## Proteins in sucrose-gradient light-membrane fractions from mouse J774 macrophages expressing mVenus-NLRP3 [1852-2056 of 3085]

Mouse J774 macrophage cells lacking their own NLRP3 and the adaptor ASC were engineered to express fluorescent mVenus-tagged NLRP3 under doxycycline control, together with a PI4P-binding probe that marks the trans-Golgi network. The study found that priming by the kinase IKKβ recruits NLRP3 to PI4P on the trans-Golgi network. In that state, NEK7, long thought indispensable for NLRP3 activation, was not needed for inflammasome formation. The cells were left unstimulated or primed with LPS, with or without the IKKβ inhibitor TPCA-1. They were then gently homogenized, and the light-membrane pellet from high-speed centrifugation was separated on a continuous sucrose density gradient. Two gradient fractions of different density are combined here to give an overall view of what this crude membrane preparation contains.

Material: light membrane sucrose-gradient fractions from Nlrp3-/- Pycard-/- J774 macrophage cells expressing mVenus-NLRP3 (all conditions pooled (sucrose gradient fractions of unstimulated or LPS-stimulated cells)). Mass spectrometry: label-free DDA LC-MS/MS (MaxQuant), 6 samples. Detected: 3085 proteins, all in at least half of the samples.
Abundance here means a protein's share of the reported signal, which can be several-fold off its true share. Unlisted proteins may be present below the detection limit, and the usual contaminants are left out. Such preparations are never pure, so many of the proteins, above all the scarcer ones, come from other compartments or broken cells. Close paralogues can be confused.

Gene name,Name,Share (ppm),Known location
Akap8,A-kinase anchor protein 8,24,nucleus and nucleolus
Atp5mj,"ATP synthase F(0) complex subunit j, mitochondrial",24,mitochondrion
Nagpa,N-acetylglucosamine-1-phosphodiester alpha-N-acetylglucosaminidase,24,Golgi
Srsf11,Serine and arginine-rich splicing factor 11,24,
Psmd5,26S proteasome non-ATPase regulatory subunit 5,24,
Trmt61a,tRNA (adenine(58)-N(1))-methyltransferase catalytic subunit TRMT61A,24,nucleus
Serinc3,Serine incorporator 3,24,cell membrane and Golgi
Pdhb,"Pyruvate dehydrogenase E1 component subunit beta, mitochondrial",24,mitochondrion
Ints6,Integrator complex subunit 6,24,nucleus and chromosome
Cdk2,Cyclin-dependent kinase 2,23,cytoplasm and cytoskeleton
Pdha1,"Pyruvate dehydrogenase E1 component subunit alpha, somatic form, mitochondrial",23,mitochondrion
Rbm17,Splicing factor 45,23,nucleus
Parvg,Gamma-parvin,23,cell junction and focal adhesion
Mtmr1,Phosphatidylinositol-3-phosphate phosphatase MTMR1,23,cell membrane and cytoplasm
Pgs1,"CDP-diacylglycerol--glycerol-3-phosphate 3-phosphatidyltransferase, mitochondrial",23,mitochondrion
Polr1a,DNA-directed RNA polymerase I subunit RPA1,23,nucleus and nucleolus
Sin3a,Paired amphipathic helix protein Sin3a,23,nucleus and nucleolus
Eps15l1,Epidermal growth factor receptor substrate 15-like 1,23,cell membrane and nucleus
Rhbdd1,Rhomboid-related protein 4,23,endoplasmic reticulum and mitochondrion
Tia1,Cytotoxic granule associated RNA binding protein TIA1,23,nucleus and cytoplasm
Vamp3/Vamp2,Vesicle-associated membrane protein 3,23,early endosome membrane and recycling endosome membrane
Nudc,Nuclear migration protein nudC,23,cytoplasm and cytoskeleton
Smc6,Structural maintenance of chromosomes protein 6,23,nucleus and chromosome
Cox5a,"Cytochrome c oxidase subunit 5A, mitochondrial",23,mitochondrion
Lrpprc,"Leucine-rich PPR motif-containing protein, mitochondrial",23,mitochondrion and nucleus
Nop58,Nucleolar protein 58,23,nucleus and nucleolus
Med12,Mediator of RNA polymerase II transcription subunit 12,23,nucleus
Elp4,Elongator complex protein 4,23,cytoplasm and nucleus
Vps50,Syndetin,23,recycling endosome and membrane
Chd1l,Chromodomain-helicase-DNA-binding protein 1-like,23,nucleus and chromosome
Trmt1l,tRNA (guanine(27)-N(2))-dimethyltransferase,23,nucleus and nucleolus
Srgap2,SLIT-ROBO Rho GTPase-activating protein 2,23,cell membrane and cell projection
Gtf2h1,General transcription factor IIH subunit 1,23,nucleus
Abcg1,ATP-binding cassette sub-family G member 1,23,endoplasmic reticulum and Golgi
Trappc12,Trafficking protein particle complex subunit 12,23,endoplasmic reticulum and nucleus
Unc45a,Protein unc-45 homolog A,23,cytoplasm and perinuclear region
Pex6,Peroxisomal ATPase PEX6,23,cytoplasm and cytosol
Atp6v1d,V-type proton ATPase subunit D,23,membrane and cytoplasmic vesicle
Elp5,Elongator complex protein 5,23,nucleus and cytoplasm
Commd8,COMM domain-containing protein 8,23,cytoplasm and nucleus
Map1s,Microtubule-associated protein 1S,23,nucleus and cytoplasm
Dnajc5,DnaJ homolog subfamily C member 5,23,cytoplasm and cytosol
Trem2,Triggering receptor expressed on myeloid cells 2,23,cell membrane and secreted
Ptk2,Focal adhesion kinase 1,22,cell junction and focal adhesion
Slc25a24,Mitochondrial adenyl nucleotide antiporter SLC25A24,22,mitochondrion
Prmt1,Protein arginine N-methyltransferase 1,22,nucleus and nucleoplasm
Aip,AH receptor-interacting protein,22,cytoplasm
Tnpo3,Transportin-3,22,nucleus and cytoplasm
Ppp1cc,Serine/threonine-protein phosphatase PP1-gamma catalytic subunit,22,cytoplasm and nucleus
Ghdc,GH3 domain-containing protein,22,endoplasmic reticulum and nucleus
Pih1d1,PIH1 domain-containing protein 1,22,nucleus
Armc8,Armadillo repeat-containing protein 8,22,nucleus and cytoplasm
Stag1,Cohesin subunit SA-1,22,nucleus and chromosome
Usp45,Ubiquitin carboxyl-terminal hydrolase 45,22,photoreceptor inner segment and cytoplasm
Polr2j,DNA-directed RNA polymerase II subunit RPB11,22,nucleus
Fam76b,Protein FAM76B,22,nucleus
Fv4,MLV-related proviral Env polyprotein,22,virion membrane and cell membrane
Tns3,Tensin-3,22,cell junction and focal adhesion
Syne3,Nesprin-3,22,nucleus and rough endoplasmic reticulum
Htt,Huntingtin,22,cytoplasm and nucleus
Exoc3,Exocyst complex component 3,22,cytoplasm and perinuclear region
Smpd4,Sphingomyelin phosphodiesterase 4,22,endoplasmic reticulum and Golgi
Serf2/Serf1,Small EDRK-rich factor 2,22,
Eml3,Echinoderm microtubule-associated protein-like 3,22,cytoplasm and cytoskeleton
Xpo5,Exportin-5,22,nucleus and cytoplasm
Slc7a1,High affinity cationic amino acid transporter 1,22,cell membrane
Psma4,Proteasome subunit alpha type-4,22,cytoplasm and nucleus
Pfdn2,Prefoldin subunit 2,21,nucleus and cytoplasm
Smarce1,SWI/SNF-related matrix-associated actin-dependent regulator of chromatin subfamily E member 1,21,nucleus
Tram2,Translocating chain-associated membrane protein 2,21,membrane
Cox7c,"Cytochrome c oxidase subunit 7C, mitochondrial",21,mitochondrion
Nenf,Neudesin,21,secreted and extracellular space
Ppfia1,Ppfia1 protein,21,
Arhgap4,Rho GTPase activating protein 4,21,
Ola1,Obg-like ATPase 1,21,cytoplasm and nucleus
C3ar1,C3a anaphylatoxin chemotactic receptor,21,cell membrane
Slc12a7,Solute carrier family 12 member 7,21,cell membrane
Uqcr10,Cytochrome b-c1 complex subunit 9,21,mitochondrion
Rap1a,Ras-related protein Rap-1A,21,cell membrane and cell junction
Gbf1,Golgi-specific brefeldin A-resistance guanine nucleotide exchange factor 1,21,Golgi and endoplasmic reticulum
Itsn2,Intersectin-2,21,cytoplasm
Ptpn7,Tyrosine-protein phosphatase non-receptor type 7,21,cytoplasm and cytoskeleton
Mrpl37,Large ribosomal subunit protein mL37,21,mitochondrion
Mavs,Mitochondrial antiviral-signaling protein,21,mitochondrion and peroxisome
Top2a,DNA topoisomerase 2-alpha,21,cytoplasm and nucleus
Bud23,18S rRNA (guanine-N(7))-methyltransferase,21,nucleus and nucleoplasm
Ints10,Integrator complex subunit 10,21,nucleus
Ccdc9,Coiled-coil domain-containing protein 9,21,
Slc33a1,Acetyl-coenzyme A transporter 1,21,endoplasmic reticulum
Kiaa2013,Uncharacterized protein KIAA2013,21,membrane
Hspa1l,Heat shock 70 kDa protein 1-like,20,
Clcn7,H(+)/Cl(-) exchange transporter 7,20,lysosome
Cnot6l,CCR4-NOT transcription complex subunit 6-like,20,cytoplasm and nucleus
Gart,Trifunctional purine biosynthetic protein adenosine-3,20,
Gns,N-acetylglucosamine-6-sulfatase,20,lysosome
Dnajc9,DnaJ homolog subfamily C member 9,20,nucleus and cytoplasm
Atp6v1h,V-type proton ATPase subunit H,20,cytoplasmic vesicle and clathrin-coated vesicle membrane
Pip4k2b,Phosphatidylinositol 5-phosphate 4-kinase type-2 beta,20,endoplasmic reticulum and cell membrane
Mrps22,Small ribosomal subunit protein mS22,20,mitochondrion
Prcp,Lysosomal Pro-X carboxypeptidase,20,lysosome
Ddx46,Probable ATP-dependent RNA helicase DDX46,20,nucleus and cajal body
Pdcl3,Phosducin-like protein 3,20,cytoplasm and perinuclear region
Smarca5,SWI/SNF-related matrix-associated actin-dependent regulator of chromatin subfamily A member 5,20,nucleus and chromosome
Anapc7,Anaphase-promoting complex subunit 7,20,cytoplasm and cytoskeleton
Naa30,N-alpha-acetyltransferase 30,20,cytoplasm and nucleus
Anp32b,Acidic leucine-rich nuclear phosphoprotein 32 family member B,20,nucleus
Parp2,Poly [ADP-ribose] polymerase 2,20,nucleus and chromosome
Srsf10,Serine/arginine-rich splicing factor 10,20,nucleus
Mtmr10,Myotubularin-related protein 10,20,
Rsu1,Ras suppressor protein 1,20,
Ppp1r10,Serine/threonine-protein phosphatase 1 regulatory subunit 10,20,nucleus and chromosome
Cdk5rap3,CDK5 regulatory subunit-associated protein 3,20,endoplasmic reticulum and cytoplasm
Birc6,Dual E2 ubiquitin-conjugating enzyme/E3 ubiquitin-protein ligase BIRC6,20,Golgi and endosome
Dock7,Dedicator of cytokinesis protein 7,20,cell projection and axon
Cln8,Protein CLN8,20,endoplasmic reticulum
Sec24c,"SEC24 homolog C, COPII coat complex component",20,
Phf6,PHD finger protein 6,20,nucleus and nucleolus
Atp5po,"ATP synthase peripheral stalk subunit OSCP, mitochondrial",20,mitochondrion
Dhrsx,Polyprenol dehydrogenase,20,lipid droplet and secreted
Lpcat3,Lysophospholipid acyltransferase 5,20,endoplasmic reticulum
Pdcd10,Programmed cell death protein 10,20,cytoplasm and Golgi
Smc5,Structural maintenance of chromosomes protein 5,20,nucleus and chromosome
Ndrg1,Protein NDRG1,20,cytoplasm and cytosol
Cdc40,Pre-mRNA-processing factor 17,19,nucleus
Lpxn,Leupaxin,19,cytoplasm and cell junction
Pex10,Peroxisome biogenesis factor 10,19,peroxisome
Cdc16,Cell division cycle protein 16 homolog,19,
Cycs,"Cytochrome c, somatic",19,mitochondrion
Nfam1,NFAT activation molecule 1,19,cell membrane
Tmem259,Membralin,19,endoplasmic reticulum
Tomm34,Mitochondrial import receptor subunit TOM34,19,cytoplasm and mitochondrion
Mapkapk2,MAP kinase-activated protein kinase 2,19,cytoplasm and nucleus
Ppig,Peptidyl-prolyl cis-trans isomerase G,19,nucleus
Radx,RPA-related protein RADX,19,chromosome
Limd1,LIM domain-containing protein 1,19,cytoplasm and nucleus
Rnmt,mRNA cap guanine-N(7) methyltransferase,19,nucleus
Nelfa,Negative elongation factor A,19,nucleus
Nbn,Nibrin,19,nucleus and chromosome
Ints15,Integrator complex subunit 15,19,nucleus and chromosome
Taf2,Transcription initiation factor TFIID subunit 2,19,nucleus
Anp32a/Anp32c,Acidic leucine-rich nuclear phosphoprotein 32 family member A,19,nucleus and cytoplasm
Eps8,Epidermal growth factor receptor kinase substrate 8,19,cytoplasm and cell cortex
Ptprj,Receptor-type tyrosine-protein phosphatase eta,19,cell membrane and cell projection
Derl2,Derlin-2,19,endoplasmic reticulum
Thoc6,THO complex subunit 6 homolog,19,nucleus
Camk2g,Calcium/calmodulin-dependent protein kinase type II subunit gamma,19,sarcoplasmic reticulum membrane
Otud6b,Deubiquitinase OTUD6B,19,
Nup37,Nucleoporin Nup37,19,chromosome and centromere
Gng5,Guanine nucleotide-binding protein G(I)/G(S)/G(O) subunit gamma-5,19,cell membrane
Tmem11,"Transmembrane protein 11, mitochondrial",19,mitochondrion
Son,Protein SON,19,nucleus
Dusp3,Dual specificity protein phosphatase 3,19,nucleus and cytoplasm
Srp19,Signal recognition particle 19 kDa protein,19,cytoplasm and nucleus
Sbf2,Myotubularin-related protein 13,19,cytoplasm and perinuclear region
Apobr,Apolipoprotein B receptor,19,cell membrane
Fes,Tyrosine-protein kinase Fes/Fps,19,cytoplasm and cytosol
Pgap1,GPI inositol-deacylase,19,endoplasmic reticulum
Lsm2,U6 snRNA-associated Sm-like protein LSm2,19,nucleus
Osbp,Oxysterol-binding protein 1,19,cytoplasm and cytosol
Serhl,Serine hydrolase-like protein,19,cytoplasm and perinuclear region
Tmem38b,Trimeric intracellular cation channel type B,19,endoplasmic reticulum
Usp15,Ubiquitin carboxyl-terminal hydrolase 15,18,cytoplasm and nucleus
Sub1,Activated RNA polymerase II transcriptional coactivator p15,18,nucleus
Gtf2h3,General transcription factor IIH subunit 3,18,nucleus
Cops7a,COP9 signalosome complex subunit 7a,18,cytoplasm and nucleus
Ep300,Histone acetyltransferase p300,18,cytoplasm and nucleus
Zc3h7a,Zinc finger CCCH type containing 7 A,18,
Zw10,Centromere/kinetochore protein zw10 homolog,18,cytoplasm and endoplasmic reticulum
Scpep1,Retinoid-inducible serine carboxypeptidase,18,secreted
Smndc1,Survival of motor neuron-related-splicing factor 30,18,nucleus and cajal body
Slain2,SLAIN motif-containing protein 2,18,cytoplasm and cytoskeleton
Mrpl50,Large ribosomal subunit protein mL50,18,mitochondrion
Haus5,HAUS augmin-like complex subunit 5,18,cytoplasm and cytoskeleton
Prmt5,Protein arginine N-methyltransferase 5,18,cytoplasm and nucleus
Nsmce4a,Non-structural maintenance of chromosomes element 4,18,
Tep1,Telomerase protein component 1,18,nucleus and chromosome
Ufm1,Ubiquitin-fold modifier 1,18,nucleus and cytoplasm
Dnase2,Deoxyribonuclease-2-alpha,18,lysosome
Mthfsd,Methenyltetrahydrofolate synthase domain-containing protein,18,
Sdhc,"Succinate dehydrogenase cytochrome b560 subunit, mitochondrial",18,mitochondrion
Larp4b,La-related protein 4B,18,cytoplasm and cytosol
Luc7l,Putative RNA-binding protein Luc7-like 1,18,
Spats2,Spermatogenesis-associated serine-rich protein 2,18,cytoplasm
Tgoln1/Tgoln2,Trans-Golgi network integral membrane protein 1,18,cell membrane and Golgi
Gosr2,Golgi SNAP receptor complex member 2,18,Golgi and endoplasmic reticulum
Gvin1,Interferon-induced very large GTPase 1,18,cytoplasm and cytosol
Anapc2,Anaphase-promoting complex subunit 2,18,
Inppl1,"Phosphatidylinositol 3,4,5-trisphosphate 5-phosphatase 2",18,cytoplasm and cytosol
Parp12,Protein mono-ADP-ribosyltransferase PARP12,18,nucleus and Golgi
Cep55,Centrosomal protein of 55 kDa,18,cytoplasm and cytoskeleton
Dhx16,Pre-mRNA-splicing factor ATP-dependent RNA helicase DHX16,18,
Ptgr3,Prostaglandin reductase-3,18,peroxisome
St3gal5,"Lactosylceramide alpha-2,3-sialyltransferase",18,Golgi
Sdhb,"Succinate dehydrogenase [ubiquinone] iron-sulfur subunit, mitochondrial",18,mitochondrion
Set,Protein SET,18,cytoplasm and cytosol
Samhd1,Deoxynucleoside triphosphate triphosphohydrolase SAMHD1,18,nucleus and chromosome
Edem3,ER degradation-enhancing alpha-mannosidase-like protein 3,17,endoplasmic reticulum
Mta2,Metastasis-associated protein MTA2,17,nucleus
Cdk9,Cyclin-dependent kinase 9,17,nucleus and cytoplasm
Huwe1,E3 ubiquitin-protein ligase HUWE1,17,cytoplasm and nucleus
Heatr6,HEAT repeat-containing protein 6,17,
Ube2i,SUMO-conjugating enzyme UBC9,17,nucleus and cytoplasm
Tcf25,Ribosome quality control complex subunit TCF25,17,nucleus and cytoplasm
Umps,Uridine 5'-monophosphate synthase,17,
Plin2,Perilipin-2,17,membrane and lipid droplet